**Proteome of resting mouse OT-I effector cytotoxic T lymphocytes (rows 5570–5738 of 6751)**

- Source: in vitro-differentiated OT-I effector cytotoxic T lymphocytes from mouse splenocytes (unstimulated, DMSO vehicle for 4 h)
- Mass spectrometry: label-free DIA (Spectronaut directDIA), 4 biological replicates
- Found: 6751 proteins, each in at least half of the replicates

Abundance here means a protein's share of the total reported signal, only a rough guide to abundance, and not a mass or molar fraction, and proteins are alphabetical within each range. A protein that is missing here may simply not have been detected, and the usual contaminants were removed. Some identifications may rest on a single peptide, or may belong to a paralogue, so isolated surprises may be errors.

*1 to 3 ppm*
{"symbol": "Aamdc", "accession": "Q8R0P4", "description": "Mth938 domain-containing protein"}
{"symbol": "Abhd5", "accession": "Q9DBL9", "description": "1-acylglycerol-3-phosphate O-acyltransferase ABHD5"}
{"symbol": "Acad10", "accession": "Q8K370", "description": "Acyl-CoA dehydrogenase family member 10"}
{"symbol": "Acp3", "accession": "Q8CE08", "description": "Prostatic acid phosphatase"}
{"symbol": "Adam19", "accession": "O35674", "description": "Disintegrin and metalloproteinase domain-containing protein 19"}
{"symbol": "Aida", "accession": "Q8C4Q6", "description": "Axin interactor, dorsalization-associated protein"}
{"symbol": "Akirin2", "accession": "B1AXD8", "description": "Akirin-2"}
{"symbol": "Alg1", "accession": "Q921Q3", "description": "Chitobiosyldiphosphodolichol beta-mannosyltransferase"}
{"symbol": "Alg6", "accession": "Q3TAE8", "description": "Dolichyl pyrophosphate Man9GlcNAc2 alpha-1,3-glucosyltransferase"}
{"symbol": "Alkbh1", "accession": "P0CB42", "description": "Nucleic acid dioxygenase ALKBH1"}
{"symbol": "Alkbh8", "accession": "Q80Y20", "description": "tRNA (carboxymethyluridine(34)-5-O)-methyltransferase ALKBH8"}
{"symbol": "Aph1a", "accession": "Q8BVF7", "description": "Gamma-secretase subunit APH-1A"}
{"symbol": "Arl5a", "accession": "Q80ZU0", "description": "ADP-ribosylation factor-like protein 5A"}
{"symbol": "Armh3", "accession": "Q6PD19", "description": "Armadillo-like helical domain-containing protein 3"}
{"symbol": "Asphd1", "accession": "Q2TA57", "description": "Aspartate beta-hydroxylase domain-containing protein 1"}
{"symbol": "B1AR17", "accession": "B1AR17", "description": "Chromodomain helicase DNA-binding protein 3"}
{"symbol": "B4galt7", "accession": "Q8R087", "description": "Beta-1,4-galactosyltransferase 7"}
{"symbol": "Bag3", "accession": "Q9JLV1", "description": "BAG family molecular chaperone regulator 3"}
{"symbol": "Bbc3", "accession": "Q99ML1", "description": "Bcl-2-binding component 3"}
{"symbol": "Bcs1l", "accession": "Q9CZP5", "description": "Mitochondrial chaperone BCS1"}
{"symbol": "Bltp3b", "accession": "A2RSJ4", "description": "Bridge-like lipid transfer protein family member 3B"}
{"symbol": "Bnip3l", "accession": "Q9Z2F7", "description": "BCL2/adenovirus E1B 19 kDa protein-interacting protein 3-like"}
{"symbol": "C1galt1", "accession": "Q9JJ06", "description": "Glycoprotein-N-acetylgalactosamine 3-beta-galactosyltransferase 1"}
{"symbol": "Ca2", "accession": "P00920", "description": "Carbonic anhydrase 2"}
{"symbol": "Casr", "accession": "Q9QY96", "description": "Extracellular calcium-sensing receptor"}
{"symbol": "Cbx8", "accession": "Q9QXV1", "description": "Chromobox protein homolog 8"}
{"symbol": "Ccdc117", "accession": "Q6PB51", "description": "Coiled-coil domain-containing protein 117"}
{"symbol": "Ccl4", "accession": "P14097", "description": "C-C motif chemokine 4"}
{"symbol": "Cd81", "accession": "P35762", "description": "CD81 antigen"}
{"symbol": "Cd96", "accession": "Q3U0X8", "description": "T-cell surface protein tactile"}
{"symbol": "Cdkal1", "accession": "Q91WE6", "description": "Threonylcarbamoyladenosine tRNA methylthiotransferase"}
{"symbol": "Cenpk", "accession": "Q9ESN5", "description": "Centromere protein K"}
{"symbol": "Cfap298", "accession": "Q8BL95", "description": "Cilia- and flagella-associated protein 298"}
{"symbol": "Chfr", "accession": "Q810L3", "description": "E3 ubiquitin-protein ligase CHFR"}
{"symbol": "Chkb", "accession": "O55229", "description": "Choline/ethanolamine kinase"}
{"symbol": "Ckmt1/Ckmt2", "accession": "P30275", "description": "Creatine kinase U-type, mitochondrial"}
{"symbol": "Crcp", "accession": "O35427", "description": "DNA-directed RNA polymerase III subunit RPC9"}
{"symbol": "Crocc", "accession": "Q8CJ40", "description": "Rootletin"}
{"symbol": "Crtc2", "accession": "Q3U182", "description": "CREB-regulated transcription coactivator 2"}
{"symbol": "Ctrc", "accession": "Q3SYP2", "description": "Chymotrypsin-C"}
{"symbol": "Dennd3", "accession": "A2RT67", "description": "DENN domain-containing protein 3"}
{"symbol": "Dffb", "accession": "O54788", "description": "DNA fragmentation factor subunit beta"}
{"symbol": "Dnajc16", "accession": "Q80TN4", "description": "DnaJ homolog subfamily C member 16"}
{"symbol": "Dpp7", "accession": "Q9ET22", "description": "Dipeptidyl peptidase 2"}
{"symbol": "Dst", "accession": "Q91ZU6", "description": "Dystonin"}
{"symbol": "Dtnbp1", "accession": "Q91WZ8", "description": "Dysbindin"}
{"symbol": "Dus1l", "accession": "Q8C2P3", "description": "tRNA-dihydrouridine(16/17) synthase [NAD(P)(+)]-like"}
{"symbol": "Dusp4", "accession": "Q8BFV3", "description": "Dual specificity protein phosphatase 4"}
{"symbol": "E9Q6H8", "accession": "E9Q6H8", "description": "Pleckstrin homology domain-containing, family A member 5"}
{"symbol": "E9Q777", "accession": "E9Q777", "description": "A kinase (PRKA) anchor protein 11"}
{"symbol": "Eif2ak4", "accession": "Q9QZ05", "description": "eIF-2-alpha kinase GCN2"}
{"symbol": "Epdr1", "accession": "Q99M71", "description": "Mammalian ependymin-related protein 1"}
{"symbol": "Epg5", "accession": "Q80TA9", "description": "Ectopic P granules protein 5 homolog"}
{"symbol": "Erlec1", "accession": "Q8VEH8", "description": "Endoplasmic reticulum lectin 1"}
{"symbol": "Fam114a1", "accession": "Q9D281", "description": "Protein Noxp20"}
{"symbol": "Fam185a", "accession": "Q7TPD2", "description": "Protein FAM185A"}
{"symbol": "Fam241a", "accession": "Q9CZL2", "description": "Uncharacterized protein FAM241A"}
{"symbol": "Fam76a", "accession": "Q922G2", "description": "Protein FAM76A"}
{"symbol": "Fbrs", "accession": "Q8R089", "description": "Probable fibrosin-1"}
{"symbol": "Foxp4", "accession": "Q9DBY0", "description": "Forkhead box protein P4"}
{"symbol": "Fuca2", "accession": "Q99KR8", "description": "Plasma alpha-L-fucosidase"}
{"symbol": "Gemin6", "accession": "Q9CX53", "description": "Gem-associated protein 6"}
{"symbol": "Ggact", "accession": "Q923B0", "description": "Gamma-glutamylaminecyclotransferase"}
{"symbol": "Gimap6", "accession": "Q8K349", "description": "GTPase IMAP family member 6"}
{"symbol": "Gins2", "accession": "Q9D600", "description": "DNA replication complex GINS protein PSF2"}
{"symbol": "Glipr1", "accession": "Q9CWG1", "description": "Glioma pathogenesis-related protein 1"}
{"symbol": "Gramd2b", "accession": "Q6PEM6", "description": "GRAM domain-containing protein 2B"}
{"symbol": "Gstm1", "accession": "P10649", "description": "Glutathione S-transferase Mu 1"}
{"symbol": "Gtf2a2", "accession": "Q80ZM7", "description": "Transcription initiation factor IIA subunit 2"}
{"symbol": "Guf1", "accession": "Q8C3X4", "description": "Translation factor Guf1, mitochondrial"}
{"symbol": "Hmgxb4", "accession": "Q80Y32", "description": "HMG box domain-containing 4"}
{"symbol": "Ing1", "accession": "Q9QXV3", "description": "Inhibitor of growth protein 1"}
{"symbol": "Ipo13", "accession": "Q8K0C1", "description": "Importin-13"}
{"symbol": "Ireb2", "accession": "Q811J3", "description": "Iron-responsive element-binding protein 2"}
{"symbol": "Irf5", "accession": "P56477", "description": "Interferon regulatory factor 5"}
{"symbol": "Itm2c", "accession": "Q91VK4", "description": "Integral membrane protein 2C"}
{"symbol": "Kdelr2", "accession": "Q9CQM2", "description": "ER lumen protein-retaining receptor 2"}
{"symbol": "Kmt2b", "accession": "O08550", "description": "Histone-lysine N-methyltransferase 2B"}
{"symbol": "Kxd1", "accession": "Q80XH1", "description": "KxDL motif-containing protein 1"}
{"symbol": "Lamc1", "accession": "P02468", "description": "Laminin subunit gamma-1"}
{"symbol": "Lefty2/Lefty1", "accession": "P57785", "description": "Left-right determination factor 2"}
{"symbol": "Leprotl1", "accession": "Q9CQ74", "description": "Leptin receptor overlapping transcript-like 1"}
{"symbol": "Lrp12", "accession": "Q8BUJ9", "description": "Low-density lipoprotein receptor-related protein 12"}
{"symbol": "Lrrfip2", "accession": "Q91WK0", "description": "Leucine-rich repeat flightless-interacting protein 2"}
{"symbol": "Mapk8", "accession": "Q91Y86", "description": "Mitogen-activated protein kinase 8"}
{"symbol": "Med13", "accession": "Q5SWW4", "description": "Mediator of RNA polymerase II transcription subunit 13"}
{"symbol": "Mettl21A", "accession": "Q9CQL0", "description": "Protein N-lysine methyltransferase METTL21A"}
{"symbol": "Mfsd5", "accession": "Q921Y4", "description": "Molybdate-anion transporter"}
{"symbol": "Mindy2", "accession": "Q6PDI6", "description": "Ubiquitin carboxyl-terminal hydrolase MINDY-2"}
{"symbol": "Mis18a", "accession": "Q9CZJ6", "description": "Protein Mis18-alpha"}
{"symbol": "Mrpl51", "accession": "Q9CPY1", "description": "Large ribosomal subunit protein mL51"}
{"symbol": "Mrpl57", "accession": "Q9CQF8", "description": "Large ribosomal subunit protein mL63"}
{"symbol": "Mtmr14", "accession": "Q8VEL2", "description": "Phosphatidylinositol-3,5-bisphosphate 3-phosphatase MTMR14"}
{"symbol": "Myh15", "accession": "E9Q264", "description": "Myosin, heavy chain 15"}
{"symbol": "Ndufaf5", "accession": "A2APY7", "description": "Arginine-hydroxylase NDUFAF5, mitochondrial"}
{"symbol": "Nedd4l", "accession": "Q8CFI0", "description": "E3 ubiquitin-protein ligase NEDD4-like"}
{"symbol": "Nfkbia", "accession": "Q9Z1E3", "description": "NF-kappa-B inhibitor alpha"}
{"symbol": "Nrde2", "accession": "Q80XC6", "description": "Nuclear exosome regulator NRDE2"}
{"symbol": "Ntaq1", "accession": "Q80WB5", "description": "Protein N-terminal glutamine amidohydrolase"}
{"symbol": "Ogg1", "accession": "O08760", "description": "N-glycosylase/DNA lyase"}
{"symbol": "Opa3", "accession": "Q505D7", "description": "Optic atrophy 3 protein homolog"}
{"symbol": "P2rx4", "accession": "Q9JJX6", "description": "P2X purinoceptor 4"}
{"symbol": "Pagr1a", "accession": "Q99L02", "description": "PAXIP1-associated glutamate-rich protein 1A"}
{"symbol": "Pcmtd2", "accession": "Q8BHD8", "description": "Protein-L-isoaspartate O-methyltransferase domain-containing protein 2"}
{"symbol": "Pdp1", "accession": "Q3UV70", "description": "[Pyruvate dehydrogenase [acetyl-transferring]]-phosphatase 1, mitochondrial"}
{"symbol": "Phactr4", "accession": "Q501J7", "description": "Phosphatase and actin regulator 4"}
{"symbol": "Phaf1", "accession": "Q922R1", "description": "Phagosome assembly factor 1"}
{"symbol": "Phkb", "accession": "Q7TSH2", "description": "Phosphorylase b kinase regulatory subunit beta"}
{"symbol": "Pigo", "accession": "Q9JJI6", "description": "GPI ethanolamine phosphate transferase 3, catalytic subunit"}
{"symbol": "Pik3r5", "accession": "Q5SW28", "description": "Phosphoinositide 3-kinase regulatory subunit 5"}
{"symbol": "Pithd1", "accession": "Q8BWR2", "description": "PITH domain-containing protein 1"}
{"symbol": "Plscr3", "accession": "Q9JIZ9", "description": "Phospholipid scramblase 3"}
{"symbol": "Plxna1", "accession": "P70206", "description": "Plexin-A1"}
{"symbol": "Pnisr", "accession": "A2AJT4", "description": "Arginine/serine-rich protein PNISR"}
{"symbol": "Poc1a", "accession": "Q8JZX3", "description": "POC1 centriolar protein homolog A"}
{"symbol": "Polr2m", "accession": "Q6P6I6", "description": "DNA-directed RNA polymerase II subunit GRINL1A"}
{"symbol": "Polr3g", "accession": "Q6NXY9", "description": "DNA-directed RNA polymerase III subunit RPC7"}
{"symbol": "Pop5", "accession": "Q9DB28", "description": "Ribonuclease P/MRP protein subunit POP5"}
{"symbol": "Ppfia1", "accession": "S4R1D4", "description": "Protein tyrosine phosphatase, receptor type, f polypeptide (PTPRF),-interacting protein (liprin), alpha 1"}
{"symbol": "Prdm10", "accession": "Q3UTQ7", "description": "PR domain zinc finger protein 10"}
{"symbol": "Ptar1", "accession": "A0A494B9V8", "description": "Protein prenyltransferase alpha subunit repeat containing 1"}
{"symbol": "Ptcd1", "accession": "Q8C2E4", "description": "Pentatricopeptide repeat-containing protein 1, mitochondrial"}
{"symbol": "Q8WUR0", "accession": "Q8WUR0", "description": "Protein C19orf12 homolog"}
{"symbol": "Qrsl1", "accession": "Q9CZN8", "description": "Glutamyl-tRNA(Gln) amidotransferase subunit A, mitochondrial"}
{"symbol": "Rbm43", "accession": "Q99J64", "description": "RNA-binding protein 43"}
{"symbol": "Rdh13", "accession": "Q8CEE7", "description": "Retinol dehydrogenase 13"}
{"symbol": "Rictor", "accession": "Q6QI06", "description": "Rapamycin-insensitive companion of mTOR"}
{"symbol": "Rnf169", "accession": "E9Q7F2", "description": "E3 ubiquitin-protein ligase RNF169"}
{"symbol": "Rnpc3", "accession": "Q3UZ01", "description": "RNA-binding region-containing protein 3"}
{"symbol": "Rp2", "accession": "Q9EPK2", "description": "Protein XRP2"}
{"symbol": "Rrp36", "accession": "Q3UFY0", "description": "Ribosomal RNA processing protein 36 homolog"}
{"symbol": "Rufy3", "accession": "Q9D394", "description": "Protein RUFY3"}
{"symbol": "Sesn2", "accession": "P58043", "description": "Sestrin-2"}
{"symbol": "Sfn", "accession": "O70456", "description": "14-3-3 protein sigma"}
{"symbol": "Sgo2a", "accession": "Q7TSY8", "description": "Shugoshin 2A"}
{"symbol": "Shfl", "accession": "Q8CAK3", "description": "Shiftless antiviral inhibitor of ribosomal frameshifting protein homolog"}
{"symbol": "Shroom1", "accession": "Q5SX79", "description": "Protein Shroom1"}
{"symbol": "Slc35b1", "accession": "P97858", "description": "Solute carrier family 35 member B1"}
{"symbol": "Smpd2", "accession": "O70572", "description": "Sphingomyelin phosphodiesterase 2"}
{"symbol": "Snx20", "accession": "Q9D2Y5", "description": "Sorting nexin-20"}
{"symbol": "Sos1", "accession": "Q62245", "description": "Son of sevenless homolog 1"}
{"symbol": "Syvn1", "accession": "Q9DBY1", "description": "E3 ubiquitin-protein ligase synoviolin"}
{"symbol": "Taf1a", "accession": "P97357", "description": "TATA box-binding protein-associated factor RNA polymerase I subunit A"}
{"symbol": "Taf1b", "accession": "P97358", "description": "TATA box-binding protein-associated factor RNA polymerase I subunit B"}
{"symbol": "Tagln3", "accession": "Q9R1Q8", "description": "Transgelin-3"}
{"symbol": "Tmem237", "accession": "Q3V0J1", "description": "Transmembrane protein 237"}
{"symbol": "Tmem259", "accession": "Q8CIV2", "description": "Membralin"}
{"symbol": "Tnfsf11", "accession": "O35235", "description": "Tumor necrosis factor ligand superfamily member 11"}
{"symbol": "Tnrc6b", "accession": "Q8BKI2", "description": "Trinucleotide repeat-containing gene 6B protein"}
{"symbol": "Tomm7", "accession": "Q9D173", "description": "Mitochondrial import receptor subunit TOM7 homolog"}
{"symbol": "Tp53", "accession": "P02340", "description": "Cellular tumor antigen p53"}
{"symbol": "Tpk1", "accession": "Q9R0M5", "description": "Thiamine pyrophosphokinase 1"}
{"symbol": "Trappc6a", "accession": "Q78XR0", "description": "Trafficking protein particle complex subunit 6A"}
{"symbol": "Trim59", "accession": "Q922Y2", "description": "Tripartite motif-containing protein 59"}
{"symbol": "Triobp", "accession": "Q99KW3", "description": "TRIO and F-actin-binding protein"}
{"symbol": "Trmt44", "accession": "Q9D2Q2", "description": "Probable tRNA (uracil-O(2)-)-methyltransferase"}
{"symbol": "Tspan31", "accession": "Q9CQ88", "description": "Tetraspanin-31"}
{"symbol": "Tvp23b", "accession": "Q9D8T4", "description": "Golgi apparatus membrane protein TVP23 homolog B"}
{"symbol": "Uck1", "accession": "P52623", "description": "Uridine-cytidine kinase 1"}
{"symbol": "Vezf1", "accession": "Q5SXC4", "description": "Vascular endothelial zinc finger 1"}
{"symbol": "Vldlr", "accession": "P98156", "description": "Very low-density lipoprotein receptor"}
{"symbol": "Vps37c", "accession": "Q8R105", "description": "Vacuolar protein sorting-associated protein 37C"}
{"symbol": "Yeats4", "accession": "Q9CR11", "description": "YEATS domain-containing protein 4"}
{"symbol": "Zc3hav1l", "accession": "Q8BFR1", "description": "Zinc finger CCCH-type antiviral protein 1-like"}
{"symbol": "Zer1", "accession": "Q80ZJ6", "description": "Protein zer-1 homolog"}
{"symbol": "Zfp292", "accession": "Q9Z2U2", "description": "Zinc finger protein 292"}
{"symbol": "Zmat3", "accession": "O54836", "description": "Zinc finger matrin-type protein 3"}
{"symbol": "Zmynd11", "accession": "Q8R5C8", "description": "Zinc finger MYND domain-containing protein 11"}
{"symbol": "Znhit3", "accession": "Q9CQK1", "description": "Zinc finger HIT domain-containing protein 3"}